Homo sapiens H2AC21 – Histone H2A type 2-B (entries 1 to 225 of 677)

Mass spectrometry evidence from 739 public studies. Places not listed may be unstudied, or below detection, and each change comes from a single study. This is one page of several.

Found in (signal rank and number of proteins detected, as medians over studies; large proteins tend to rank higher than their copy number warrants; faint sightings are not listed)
• articular chondrocytes [no. 1 of 7200 (1 study)]
• iPSC-derived midbrain progenitor cells [no. 1 of 6700 (1 study)]
• brain organoids (Homo sapiens with Oropouche virus) [no. 1 of 5200 (1 study)]
• SEM cells [no. 2 of 8100 (1 study)]
• AMO-1 cells [no. 2 of 5300 (1 study)]
• skull bone marrow [no. 2 of 4300 (1 study)]
• vertebra bone marrow [no. 3 of 5400 (1 study)]
• HMy2.C1R cells [no. 4 of 7700 (1 study)]
• pelvis bone marrow [no. 5 of 5500 (1 study)]
• cardiac organoids [no. 7 of 3400 (1 study)]
• anterior lens capsule [no. 9 of 5500 (1 study)]
• pluripotent stem cells [no. 11 of 5600 (1 study)]
• pelvis [no. 11 of 5400 (1 study)]
• A375R cells [no. 13 of 5600 (1 study)]
• olfactory mucosa [no. 10 of 3300 (1 study)]
• OV231 cells [no. 16 of 7200 (1 study)]
• infected red blood cells (Plasmodium falciparum with Homo sapiens) [no. 9 of 1900 (1 study)]
• vertebra [no. 16 of 5700 (1 study)]
• interventricular septum [no. 18 of 5400 (1 study)]
• HCT-15 cells [no. 20 of 5900 (2 studies, 3 to 37)]
• PEO1 cells [no. 21 of 6300 (1 study)]
• H441 cells [no. 25 of 7700 (2 studies, 5 to 45)]
• pancreatic β-like cell spheroids [no. 14 of 2400 (1 study)]
• MAST109 cells [no. 27 of 8700 (1 study)]
• diffuse intrinsic pontine glioma cells [no. 16 of 2600 (1 study)]
• EGI-1 cells [no. 24 of 5800 (1 study)]
• ovary [no. 19 of 3600 (2 studies, 5 to 33)]
• tonsil [no. 16 of 2200 (1 study)]
• KCNR cells [no. 32 of 8700 (1 study)]
• gingival crevicular fluid (Homo sapiens with microbial community) [no. 17 of 2500 (1 study)]
• rectal cancer [no. 22 of 4000 (1 study)]
• CD8+ CAR-T cells [no. 28 of 6400 (1 study)]
• coronary artery endothelial cells [no. 25 of 4800 (2 studies, 10 to 40)]
• placenta [no. 19 of 2500 (1 study)]
• skull [no. 26 of 4200 (2 studies, 20 to 31)]
• occipital cortex [no. 26 of 3800 (1 study)]
• cardiac fibroblasts [no. 27 of 3900 (1 study)]
• retina [no. 21 of 2100 (1 study)]
• thyroid [no. 21 of 1900 (3 studies, 14 to 37)]
• CD4+ T cells [no. 44 of 7700 (3 studies, 37 to 870)]
• T cells [no. 32 of 4000 (3 studies, 3 to 140)]
• intermediate monocytes [no. 33 of 4100 (1 study)]
• T-REx-293 cells [no. 49 of 8900 (1 study)]
• Mast97 cells [no. 51 of 8700 (1 study)]
• SK-MEL-147 cells [no. 50 of 8000 (1 study)]
• brainstem [no. 41 of 4000 (1 study)]
• Huh7 xenograft tumor (Homo sapiens with Mus musculus) [no. 43 of 4400 (1 study)]
• T24 cells [no. 50 of 5700 (3 studies, 4 to 2300)]
• stratum corneum [no. 40 of 3500 (1 study)]
• myocardium [no. 36 of 2800 (1 study)]
• anus [no. 36 of 2600 (1 study)]
• HSC-6 cells [no. 42 of 3200 (1 study)]
• SK-MEL-2 cells [no. 60 of 6600 (1 study)]
• iPSC-derived endothelial cells [no. 62 of 6700 (1 study)]
• stem cell-derived islets [no. 52 of 4700 (1 study)]
• kidney organoids [no. 48 of 3800 (2 studies, 27 to 68)]
• gastric cancer cell lines [no. 72 of 7500 (1 study)]
• skin tumor [no. 50 of 3500 (2 studies, 2 to 97)]
• Merkel cell carcinoma xenograft tumor (Homo sapiens with Mus musculus) [no. 94 of 11000 (1 study)]
• Purkinje cells [no. 53 of 3400 (1 study)]
• lymph node [no. 43 of 2000 (1 study)]
• parietal cortex [no. 61 of 3700 (1 study)]
• medulla oblongata [no. 57 of 2900 (1 study)]
• DU145 cells [no. 84 of 6000 (1 study)]
• NCI-H660 cells [no. 110 of 9500 (1 study)]
• appendix [no. 49 of 2000 (1 study)]
• endometrium [no. 69 of 4000 (1 study)]
• naive B cells [no. 48 of 1800 (1 study)]
• pancreatic islets [no. 110 of 6900 (1 study)]
• OV81.2 cells [no. 120 of 7200 (1 study)]
• hCMEC/D3 cells [no. 100 of 5500 (2 studies, 27 to 180)]
• seminal vesicle [no. 61 of 1800 (1 study)]
• cerebral organoids [no. 110 of 6100 (5 studies, 91 to 400)]
• NCI-H292 cells [no. 110 of 6000 (1 study)]
• HD-MB03 cells [no. 97 of 4300 (2 studies, 21 to 170)]
• NCI-H1975 cells [no. 140 of 7900 (1 study)]
• neural progenitor cells [no. 140 of 7300 (3 studies, 49 to 460)]
• BLM cells [no. 140 of 7700 (1 study)]
• iPSC-derived neural stem cells [no. 69 of 1500 (1 study)]
• iPSC-derived neural stem cells (Homo sapiens with Dengue virus) [no. 69 of 1500 (1 study)]
• KM12 cells [no. 150 of 6700 (1 study)]
• SCC-25 cells [no. 110 of 3300 (1 study)]
• 22Rv1 cells [no. 140 of 5200 (7 studies, 16 to 3300)]
• iPSC-derived neural stem cells (Homo sapiens with Zika virus) [no. 75 of 1500 (1 study)]
• double-positive cells [no. 150 of 5800 (1 study)]
• drain fluid [no. 78 of 1500 (1 study)]
• A549 cells (Homo sapiens with Influenza A virus) [no. 190 of 8800 (2 studies, 31 to 360)]
• adrenal gland [no. 170 of 6300 (3 studies, 18 to 1500)]
• neurons [no. 160 of 5800 (1 study)]
• mobilized peripheral blood CD34+ cells [no. 200 of 8300 (1 study)]
• leukemic stem/progenitor cells [no. 200 of 7800 (1 study)]
• HEL cells [no. 170 of 5500 (1 study)]
• LNCaP cells [no. 180 of 6300 (4 studies, 30 to 940)]
• pancreatic duct-like organoids [no. 160 of 4200 (1 study)]
• head and neck squamous cell carcinoma tumor [no. 240 of 9200 (1 study)]
• VL-17A cells [no. 200 of 6100 (1 study)]
• intestinal epithelial cell monolayers [no. 190 of 5500 (1 study)]
• temporal lobe [no. 160 of 3800 (1 study)]
• gingiva [no. 98 of 1400 (1 study)]
• A375 cells [no. 200 of 6000 (9 studies, middle half 88 to 1500)]
• myotubes [no. 180 of 4800 (1 study)]
• HT-29 cells [no. 230 of 7500 (5 studies, 9 to 2400)]
• exocrine pancreas [no. 230 of 6700 (1 study)]
• LUHMES cells [no. 190 of 4700 (2 studies, 160 to 230)]
• Jurkat cells [no. 230 of 6500 (8 studies, middle half 64 to 770)]
• iPSC-derived cardiomyocytes [no. 240 of 6200 (3 studies, 97 to 1700)]
• skin [no. 180 of 3400 (7 studies, 4 to 2000)]
• Burkitt lymphoma tumor [no. 210 of 4900 (1 study)]
• LS174T cells [no. 240 of 6000 (1 study)]
• CD4+ CAR-T cells [no. 220 of 5100 (1 study)]
• EBC-1 cells [no. 240 of 5000 (2 studies, 230 to 250)]
• B cells [no. 180 of 2900 (3 studies, 38 to 1300)]
• A431 cells [no. 300 of 7900 (3 studies, 110 to 1500)]
• cerebellum [no. 200 of 3500 (4 studies, 4 to 410)]
• LGG275 astrocytoma cells [no. 260 of 5300 (1 study)]
• umbilical vein endothelial cells [no. 280 of 5400 (3 studies, 8 to 480)]
• glioma stem cells [no. 280 of 5300 (2 studies, 3 to 560)]
• HEK293 Flp-In cells [no. 380 of 8400 (1 study)]
• CD8+ T cells [no. 190 of 2100 (3 studies, 140 to 790)]
• NCI-H2030 cells [no. 310 of 5600 (2 studies, 47 to 580)]
• blood neutrophils [no. 260 of 3800 (5 studies, 120 to 410)]
• umbilical cord blood [no. 200 of 2200 (1 study)]
• choroid plexus organoids [no. 340 of 6300 (1 study)]
• MCF7-TR cells [no. 160 of 1300 (1 study)]
• 3D bone model [no. 260 of 3300 (1 study)]
• lung adenocarcinoma cells [no. 350 of 5600 (3 studies, 230 to 460)]
• PANC-1 cells [no. 360 of 5900 (4 studies, 160 to 890)]
• synovial fluid [no. 100 of 490 (1 study)]
• thymus [no. 270 of 3100 (1 study)]
• OPM-2 cells [no. 440 of 8100 (1 study)]
• melanoma tumor [no. 260 of 2700 (1 study)]
• LPS141 cells [no. 410 of 6600 (1 study)]
• iPSC-derived podocytes [no. 300 of 3400 (1 study)]
• LP-1 cells [no. 460 of 8100 (1 study)]
• PC-3 cells [no. 440 of 7200 (4 studies, 32 to 940)]
• trophectoderm-like cells [no. 490 of 8600 (1 study)]
• HaCaT cells [no. 410 of 6200 (4 studies, 100 to 660)]
• OMM2.5 cells [no. 310 of 3400 (1 study)]
• colorectal adenoma [no. 380 of 5200 (2 studies, 140 to 620)]
• gastric tumor tissue immune cells [no. 220 of 1600 (1 study)]
• THP-1 cells [no. 410 of 5900 (9 studies, middle half 250 to 1100)]
• HepG2 cells [no. 490 of 7800 (12 studies, middle half 420 to 1300)]
• colon [no. 320 of 3400 (4 studies, 67 to 790)]
• QBI-293 cells [no. 480 of 7000 (1 study)]
• Flp-In 293 cells [no. 520 of 7700 (1 study)]
• MEG-01 cells [no. 500 of 7300 (2 studies, 260 to 740)]
• AGS cells [no. 430 of 5300 (3 studies, 330 to 450)]
• mammary gland [no. 190 of 950 (1 study)]
• bronchoalveolar lavage fluid (Homo sapiens with Severe acute respiratory syndrome coronavirus 2) [no. 170 of 720 (1 study)]
• HL-60 cells [no. 460 of 5400 (3 studies, 90 to 1200)]
• MCF10A cells [no. 500 of 6300 (7 studies, 4 to 2900)]
• HEK293 cells [no. 520 of 6800 (23 studies, middle half 180 to 1400)]
• HAP1 cells [no. 540 of 7100 (11 studies, middle half 180 to 1000)]
• OMM2.3 cells [no. 370 of 3300 (1 study)]
• 786-O cells [no. 260 of 1600 (1 study)]
• SH-SY5Y cells [no. 580 of 7500 (11 studies, middle half 62 to 1100)]
• TT cells [no. 600 of 8100 (1 study)]
• pancreatic cancer cells [no. 480 of 5100 (2 studies, 420 to 550)]
• MCF-7 cells [no. 530 of 6100 (16 studies, middle half 82 to 2400)]
• placental villi (Homo sapiens with Zika virus) [no. 390 of 3200 (1 study)]
• BEAS-2B cells [no. 350 of 2500 (1 study)]
• lung [no. 520 of 5600 (4 studies, 38 to 1800)]
• K562 cells [no. 550 of 6200 (9 studies, middle half 26 to 1100)]
• MOLM-13 cells [no. 610 of 7600 (2 studies, 210 to 1000)]
• BE(2)-C cells [no. 520 of 5400 (2 studies, 53 to 990)]
• RD cells [no. 630 of 7700 (2 studies, 460 to 800)]
• placental villi [no. 410 of 3200 (1 study)]
• epidermal keratinocytes [no. 420 of 3400 (2 studies, 120 to 720)]
• H460 cells [no. 590 of 6500 (1 study)]
• breast tumor [no. 510 of 4600 (5 studies, 60 to 1700)]
• intestinal organoid monolayers (Homo sapiens with microbial community) [no. 600 of 6300 (1 study)]
• ERα-CALUX cells [no. 520 of 4700 (1 study)]
• cerebral cortex [no. 560 of 5500 (2 studies, 150 to 970)]
• ML-2 cells [no. 570 of 5800 (1 study)]
• breast [no. 450 of 3500 (4 studies, 260 to 3100)]
• OVCAR-3 cells [no. 650 of 7300 (3 studies, 14 to 1400)]
• WM239A cells [no. 670 of 7200 (1 study)]
• H1299 cells [no. 670 of 7300 (3 studies, 10 to 980)]
• SW480 cells [no. 670 of 7200 (4 studies, 400 to 2600)]
• DAOY cells [no. 660 of 7000 (1 study)]
• prostate cancer cells [no. 730 of 8400 (2 studies, 170 to 1300)]
• meninges [no. 420 of 2800 (2 studies, 4 to 830)]
• MM.1S cells [no. 600 of 5600 (6 studies, 1 to 4400)]
• monocytes [no. 440 of 3000 (3 studies, 130 to 600)]
• enteroids [no. 640 of 6300 (1 study)]
• iPSC-derived astrocytes [no. 670 of 6900 (3 studies, 370 to 930)]
• patient-derived tumoroids [no. 670 of 6600 (1 study)]
• ventricular zone [no. 420 of 2600 (1 study)]
• umbilical artery [no. 180 of 500 (1 study)]
• aqueous humor [no. 300 of 1300 (2 studies, 150 to 440)]
• CD34+ hematopoietic stem/progenitor cells [no. 710 of 7000 (1 study)]
• SK-N-BE(2)-C cells [no. 590 of 4700 (1 study)]
• thoracic aorta [no. 710 of 6800 (1 study)]
• transplanted colon organoids [no. 600 of 4700 (1 study)]
• monocyte-derived macrophages [no. 660 of 5700 (7 studies, 4 to 3200)]
• SiHa cells [no. 340 of 1400 (1 study)]
• exocrine pancreas parenchyma [no. 440 of 2500 (1 study)]
• pancreatic stroma [no. 660 of 5300 (1 study)]
• subcutaneous adipose tissue [no. 620 of 4800 (2 studies, 420 to 830)]
• pancreas [no. 670 of 5400 (4 studies, 3 to 1200)]
• prostate cancer organoids [no. 780 of 7100 (1 study)]
• JeKo-1 cells [no. 690 of 5500 (1 study)]
• CA1 region of hippocampus [no. 680 of 5300 (1 study)]
• pancreatic stellate cells [no. 610 of 4200 (1 study)]
• C-33 A cells [no. 350 of 1400 (1 study)]
• DLD-1 cells [no. 840 of 7800 (4 studies, 160 to 1000)]
• OVCAR-8 cells [no. 760 of 6000 (1 study)]
• HEK293T cells [no. 730 of 5600 (20 studies, middle half 340 to 1200)]
• primary hepatocytes [no. 720 of 5400 (2 studies, 530 to 910)]
• fibroblasts [no. 680 of 4700 (3 studies, 350 to 990)]
• colon cancer cells [no. 780 of 6100 (1 study)]
• colon organoids [no. 700 of 4800 (2 studies, 360 to 1000)]
• telencephalic organoids [no. 780 of 5900 (1 study)]
• regulatory T cells [no. 560 of 3100 (1 study)]
• OCI-AML5 cells [no. 780 of 5900 (1 study)]
• RCC4 cells [no. 820 of 6300 (1 study)]
• colorectal tumor [no. 940 of 8000 (2 studies, 810 to 1100)]
• SK-BR-3 cells [no. 800 of 5700 (2 studies, 15 to 1600)]
• Kasumi-1 cells [no. 770 of 5200 (2 studies, 390 to 1200)]
• ACH-3P cells [no. 550 of 2600 (1 study)]
• OCI-AML2 cells [no. 720 of 4400 (1 study)]
• peripheral blood leukemia cells [no. 800 of 5500 (1 study)]
• induced pluripotent stem cells [no. 970 of 7500 (12 studies, middle half 500 to 2100)]
• midbrain organoids [no. 890 of 6300 (1 study)]
• Capan-2 cells [no. 680 of 3600 (2 studies, 650 to 710)]